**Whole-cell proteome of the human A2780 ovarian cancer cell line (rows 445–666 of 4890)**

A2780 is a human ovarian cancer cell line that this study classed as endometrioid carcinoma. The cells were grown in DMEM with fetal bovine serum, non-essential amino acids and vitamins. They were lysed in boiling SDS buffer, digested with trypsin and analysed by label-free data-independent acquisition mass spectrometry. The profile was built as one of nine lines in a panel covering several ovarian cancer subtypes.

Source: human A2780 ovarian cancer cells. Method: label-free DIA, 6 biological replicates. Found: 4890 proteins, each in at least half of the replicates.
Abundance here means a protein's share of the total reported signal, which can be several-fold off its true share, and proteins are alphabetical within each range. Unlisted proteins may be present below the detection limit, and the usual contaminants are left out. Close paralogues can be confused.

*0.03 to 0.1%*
Medium-chain specific acyl-CoA dehydrogenase, mitochondrial (ACADM) [P11310]
Acetyl-CoA acetyltransferase, mitochondrial (ACAT1) [P24752]
Acetyl-CoA acetyltransferase, cytosolic (ACAT2) [Q9BWD1]
Low molecular weight phosphotyrosine protein phosphatase (ACP1) [P24666]
Adenylate kinase 2, mitochondrial (AK2) [P54819]
ATP synthase F(0) complex subunit e, mitochondrial (ATP5ME) [P56385]
Clathrin light chain A (CLTA) [P09496]
Clathrin heavy chain 2 (CLTCL1/CLTC) [P53675]
Coatomer subunit beta' (COPB2) [P35606]
Cellular retinoic acid-binding protein 2 (CRABP2) [P29373]
Citrate synthase, mitochondrial (CS) [O75390]
Small ribosomal subunit protein mS29 (DAP3) [P51398]
Acyl-CoA-binding protein (DBI) [P07108]
DNA damage-binding protein 1 (DDB1) [Q16531]
ATP-dependent RNA helicase DHX15 (DHX15) [O43143]
Eukaryotic translation initiation factor 3 subunit C (EIF3C) [Q99613]
Eukaryotic initiation factor 4A-III (EIF4A3) [P38919]
Eukaryotic translation initiation factor 4H (EIF4H) [Q15056]
Endoplasmic reticulum aminopeptidase 1 (ERAP1) [Q9NZ08]
Electron transfer flavoprotein subunit beta (ETFB) [P38117]
Far upstream element-binding protein 1 (FUBP1) [Q96AE4]
Ras GTPase-activating protein-binding protein 1 (G3BP1) [Q13283]
Stalled ribosome sensor GCN1 (GCN1) [Q92616]
Glucosamine-6-phosphate deaminase 1 (GNPDA1) [P46926]
Helicase-like transcription factor (HLTF) [Q14527]
Heterogeneous nuclear ribonucleoprotein A/B (HNRNPAB) [Q99729]
Heterogeneous nuclear ribonucleoprotein L (HNRNPL) [P14866]
Heterogeneous nuclear ribonucleoprotein U-like protein 2 (HNRNPUL2) [Q1KMD3]
Heat shock protein 105 kDa (HSPH1) [Q92598]
Hypoxia up-regulated protein 1 (HYOU1) [Q9Y4L1]
Isopentenyl-diphosphate Delta-isomerase 1 (IDI1) [Q13907]
Lysine--tRNA ligase (KARS1) [Q15046]
Leucine--tRNA ligase, cytoplasmic (LARS1) [Q9P2J5]
Leukotriene A-4 hydrolase (LTA4H) [P09960]
Acyl-protein thioesterase 1 (LYPLA1) [O75608]
S-adenosylmethionine synthase isoform type-2 (MAT2A) [P31153]
DNA replication licensing factor MCM5 (MCM5) [P33992]
DNA replication licensing factor MCM6 (MCM6) [Q14566]
Mitochondrial carrier homolog 2 (MTCH2) [Q9Y6C9]
Myosin regulatory light chain 12B (MYL12B) [O14950]
Myosin light polypeptide 6 (MYL6) [P60660]
NADH-ubiquinone oxidoreductase 75 kDa subunit, mitochondrial (NDUFS1) [P28331]
Puromycin-sensitive aminopeptidase (NPEPPS) [P55786]
Parkinson disease protein 7 (PARK7) [Q99497]
Pterin-4-alpha-carbinolamine dehydratase (PCBD1) [P61457]
ATP-dependent 6-phosphofructokinase, muscle type (PFKM) [P08237]
Glycerol-3-phosphate phosphatase (PGP) [A6NDG6]
Proteasome subunit beta type-1 (PSMB1) [P20618]
Proteasome subunit beta type-7 (PSMB7) [Q99436]
26S proteasome non-ATPase regulatory subunit 1 (PSMD1) [Q99460]
26S proteasome non-ATPase regulatory subunit 14 (PSMD14) [O00487]
Phosphoserine phosphatase (PSPH) [P78330]
Polypyrimidine tract-binding protein 2 (PTBP2) [Q9UKA9]
Poly(U)-binding-splicing factor PUF60 (PUF60) [Q9UHX1]
Ras-related C3 botulinum toxin substrate 2 (RAC2/RAC3/RAC1) [P15153]
UV excision repair protein RAD23 homolog B (RAD23B) [P54727]
RNA-binding protein 14 (RBM14) [Q96PK6]
RNA-binding motif protein, X chromosome (RBMX) [P38159]
Replication protein A 70 kDa DNA-binding subunit (RPA1) [P27694]
Large ribosomal subunit protein eL32 (RPL32) [P62910]
Dolichyl-diphosphooligosaccharide--protein glycosyltransferase subunit 2 (RPN2) [P04844]
SAP domain-containing ribonucleoprotein (SARNP) [P82979]
Serine--tRNA ligase, cytoplasmic (SARS1) [P49591]
Septin-7 (SEPTIN7) [Q16181]
Splicing factor 3B subunit 3 (SF3B3) [Q15393]
Mitochondrial 2-oxoglutarate/malate carrier protein (SLC25A11) [Q02978]
ADP/ATP translocase 1 (SLC25A4) [P12235]
U2 small nuclear ribonucleoprotein A' (SNRPA1) [P09661]
Signal recognition particle 14 kDa protein (SRP14) [P37108]
T-complex protein 1 subunit alpha (TCP1) [P17987]
Thyroid hormone receptor-associated protein 3 (THRAP3) [Q9Y2W1]
Transportin-2 (TNPO2/TNPO1) [O14787]
Tumor protein D54 (TPD52L2) [O43399]
Tropomyosin alpha-3 chain (TPM3) [P06753]
Thioredoxin domain-containing protein 5 (TXNDC5) [Q8NBS9]
Cytochrome b-c1 complex subunit 2, mitochondrial (UQCRC2) [P22695]
14-3-3 protein beta/alpha (YWHAB) [P31946]
14-3-3 protein theta (YWHAQ) [P27348]

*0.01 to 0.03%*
ATP-binding cassette sub-family F member 1 (ABCF1) [Q8NE71]
Aconitate hydratase, mitochondrial (ACO2) [Q99798]
Activator of 90 kDa heat shock protein ATPase homolog 1 (AHSA1) [O95433]
Annexin A6 (ANXA6) [P08133]
Adenine phosphoribosyltransferase (APRT) [P07741]
Coatomer subunit delta (ARCN1) [P48444]
ADP-ribosylation factor 1 (ARF1) [P84077]
Rho GDP-dissociation inhibitor 1 (ARHGDIA) [P52565]
ADP-ribosylation factor-like protein 3 (ARL3) [P36405]
Actin-related protein 2/3 complex subunit 5 (ARPC5) [O15511]
Sarcoplasmic/endoplasmic reticulum calcium ATPase 2 (ATP2A2) [P16615]
ATP synthase peripheral stalk subunit b, mitochondrial (ATP5PB) [P24539]
Bleomycin hydrolase (BLMH) [Q13867]
Flavin reductase (NADPH) (BLVRB) [P30043]
Complement component 1 Q subcomponent-binding protein, mitochondrial (C1QBP) [Q07021]
Calumenin (CALU) [O43852]
Adenylyl cyclase-associated protein 1 (CAP1) [Q01518]
T-complex protein 1 subunit epsilon (CCT5) [P48643]
T-complex protein 1 subunit eta (CCT7) [Q99832]
Cytoskeleton-associated protein 4 (CKAP4) [Q07065]
Cytoskeleton-associated protein 5 (CKAP5) [Q14008]
Chloride intracellular channel protein 4 (CLIC4) [Q9Y696]
CCR4-NOT transcription complex subunit 1 (CNOT1) [A5YKK6]
CTP synthase 1 (CTPS1) [P17812]
Protein CutA (CUTA) [O60888]
Lanosterol 14-alpha demethylase (CYP51A1) [Q16850]
Drebrin (DBN1) [Q16643]
D-dopachrome decarboxylase (DDT) [P30046]
ATP-dependent RNA helicase DDX54 (DDX54) [Q8TDD1]
Probable ATP-dependent RNA helicase DDX6 (DDX6) [P26196]
7-dehydrocholesterol reductase (DHCR7) [Q9UBM7]
Dihydrolipoyllysine-residue acetyltransferase component of pyruvate dehydrogenase complex, mitochondrial (DLAT) [P10515]
Dynamin-1-like protein (DNM1L) [O00429]
Dihydropyrimidinase-related protein 5 (DPYSL5) [Q9BPU6]
Developmentally-regulated GTP-binding protein 1 (DRG1) [Q9Y295]
Destrin (DSTN) [P60981]
Cytoplasmic dynein 1 heavy chain 1 (DYNC1H1) [Q14204]
116 kDa U5 small nuclear ribonucleoprotein component (EFTUD2) [Q15029]
Eukaryotic translation initiation factor 2 subunit 1 (EIF2S1) [P05198]
Eukaryotic translation initiation factor 3 subunit A (EIF3A) [Q14152]
Eukaryotic translation initiation factor 3 subunit B (EIF3B) [P55884]
Eukaryotic translation initiation factor 3 subunit F (EIF3F) [O00303]
Eukaryotic translation initiation factor 4 gamma 1 (EIF4G1) [Q04637]
Eukaryotic translation initiation factor 5 (EIF5) [P55010]
Elongin-B (ELOB) [Q15370]
ERO1-like protein alpha (ERO1A) [Q96HE7]
Peptidyl-prolyl cis-trans isomerase FKBP2 (FKBP2) [P26885]
Peptidyl-prolyl cis-trans isomerase FKBP8 (FKBP8) [Q14318]
Fascin (FSCN1) [Q16658]
Glucose-6-phosphate 1-dehydrogenase (G6PD) [P11413]
Glutamine--fructose-6-phosphate aminotransferase [isomerizing] 1 (GFPT1) [Q06210]
Trifunctional enzyme subunit alpha, mitochondrial (HADHA) [P40939]
Histidine--tRNA ligase, cytoplasmic (HARS1) [P12081]
Histone acetyltransferase type B catalytic subunit (HAT1) [O14929]
Hepatocyte growth factor (HGF) [P14210]
High mobility group protein B3 (HMGB3) [O15347]
Heterogeneous nuclear ribonucleoprotein H3 (HNRNPH3) [P31942]
Heterogeneous nuclear ribonucleoprotein U-like protein 1 (HNRNPUL1) [Q9BUJ2]
3-hydroxyacyl-CoA dehydrogenase type-2 (HSD17B10) [Q99714]
Heat shock 70 kDa protein 1-like (HSPA1L) [P34931]
Isoleucine--tRNA ligase, mitochondrial (IARS2) [Q9NSE4]
Insulin-degrading enzyme (IDE) [P14735]
Insulin-like growth factor 2 mRNA-binding protein 3 (IGF2BP3) [O00425]
Importin-5 (IPO5) [O00410]
Integrin alpha-V (ITGAV) [P06756]
Jupiter microtubule associated homolog 2 (JPT2) [Q9H910]
Uncharacterized protein KIAA1143 (KIAA1143) [Q96AT1]
Kinesin-1 heavy chain (KIF5B) [P33176]
Lamin-B2 (LMNB2) [Q03252]
U6 snRNA-associated Sm-like protein LSm2 (LSM2) [Q9Y333]
Mitotic spindle assembly checkpoint protein MAD2A (MAD2L1) [Q13257]
Microtubule-associated protein RP/EB family member 1 (MAPRE1) [Q15691]
DNA replication licensing factor MCM4 (MCM4) [P33991]
Malignant T-cell-amplified sequence 1 (MCTS1) [Q9ULC4]
LRP chaperone MESD (MESD) [Q14696]
Helicase MOV-10 (MOV10) [Q9HCE1]
Large ribosomal subunit protein bL12m (MRPL12) [P52815]
Bifunctional methylenetetrahydrofolate dehydrogenase/cyclohydrolase, mitochondrial (MTHFD2) [P13995]
Myosin-10 (MYH10) [P35580]
Myosin-9 (MYH9) [P35579]
Unconventional myosin-Ic (MYO1C) [O00159]
Nucleosome assembly protein 1-like 4 (NAP1L4) [Q99733]
RNA cytidine acetyltransferase (NAT10) [Q9H0A0]
NADH dehydrogenase [ubiquinone] iron-sulfur protein 7, mitochondrial (NDUFS7) [O75251]
Nestin (NES) [P48681]
Cleavage and polyadenylation specificity factor subunit 5 (NUDT21) [O43809]
Ubiquitin thioesterase OTUB1 (OTUB1) [Q96FW1]
Serine/threonine-protein kinase PAK 2 (PAK2) [Q13177]
Programmed cell death 6-interacting protein (PDCD6IP) [Q8WUM4]
Pyruvate dehydrogenase E1 component subunit alpha, somatic form, mitochondrial (PDHA1) [P08559]
Pyruvate dehydrogenase E1 component subunit beta, mitochondrial (PDHB) [P11177]
6-phosphogluconolactonase (PGLS) [O95336]
Phosphatidylinositol 5-phosphate 4-kinase type-2 gamma (PIP4K2C) [Q8TBX8]
Polyglutamine-binding protein 1 (PQBP1) [O60828]
Proteasome subunit alpha type-5 (PSMA5) [P28066]
Proteasome subunit beta type-4 (PSMB4) [P28070]
Proteasome subunit beta type-6 (PSMB6) [P28072]
26S proteasome regulatory subunit 10B (PSMC6) [P62333]
26S proteasome non-ATPase regulatory subunit 13 (PSMD13) [Q9UNM6]
26S proteasome non-ATPase regulatory subunit 2 (PSMD2) [Q13200]
26S proteasome non-ATPase regulatory subunit 4 (PSMD4) [P55036]
Ras-related protein Rab-33B (RAB33B) [Q9H082]
RNA-binding protein Raly (RALY) [Q9UKM9]
RNA-binding protein 12 (RBM12) [Q9NTZ6]
RNA-binding protein 39 (RBM39) [Q14498]
Reticulocalbin-1 (RCN1) [Q15293]
Large ribosomal subunit protein eL33 (RPL35A) [P18077]
Small ribosomal subunit protein eS10 (RPS10) [P46783]
Small ribosomal subunit protein uS10 (RPS20) [P60866]
Ribonucleoside-diphosphate reductase large subunit (RRM1) [P23921]
Ribosomal L1 domain-containing protein 1 (RSL1D1) [O76021]
Reticulon-4 (RTN4) [Q9NQC3]
Scaffold attachment factor B1 (SAFB) [Q15424]
Signal peptidase complex catalytic subunit SEC11A (SEC11A) [P67812]
Septin-9 (SEPTIN9) [Q9UHD8]
Serpin B9 (SERPINB9) [P50453]
Splicing factor 3B subunit 2 (SF3B2) [Q13435]
Electrogenic aspartate/glutamate antiporter SLC25A13, mitochondrial (SLC25A13) [Q9UJS0]
ADP/ATP translocase 3 (SLC25A6) [P12236]
Solute carrier family 2, facilitated glucose transporter member 1 (SLC2A1) [P11166]
Small nuclear ribonucleoprotein-associated proteins B and B' (SNRPB) [P14678]
U2 small nuclear ribonucleoprotein B'' (SNRPB2) [P08579]
Small nuclear ribonucleoprotein E (SNRPE) [P62304]
Small nuclear ribonucleoprotein F (SNRPF) [P62306]
Sorting nexin-27 (SNX27) [Q96L92]
Serine/arginine-rich splicing factor 11 (SRSF11) [Q05519]
Dolichyl-diphosphooligosaccharide--protein glycosyltransferase subunit STT3A (STT3A) [P46977]
Synaptophysin-like protein 1 (SYPL1) [Q16563]
Threonine--tRNA ligase 1, cytoplasmic (TARS1) [P26639]
Tubulin-specific chaperone A (TBCA) [O75347]
Transcription elongation factor A protein 1 (TCEA1) [P23193]
Transcription elongation regulator 1 (TCERG1) [O14776]
Transmembrane 9 superfamily member 3 (TM9SF3) [Q9HD45]
Transmembrane emp24 domain-containing protein 7 (TMED7) [Q9Y3B3]
Voltage-gated monoatomic cation channel TMEM109 (TMEM109) [Q9BVC6]
Mitochondrial import receptor subunit TOM40 homolog (TOMM40) [O96008]
Nucleoprotein TPR (TPR) [P12270]
Ubiquitin-associated protein 2-like (UBAP2L) [Q14157]
SUMO-conjugating enzyme UBC9 (UBE2I) [P63279]
Ubiquitin-conjugating enzyme E2 variant 2 (UBE2V2) [Q15819]
Cytochrome b-c1 complex subunit 1, mitochondrial (UQCRC1) [P31930]
Ubiquitin carboxyl-terminal hydrolase 39 (USP39) [Q53GS9]
Ubiquitin carboxyl-terminal hydrolase 5 (USP5) [P45974]
Non-selective voltage-gated ion channel VDAC3 (VDAC3) [Q9Y277]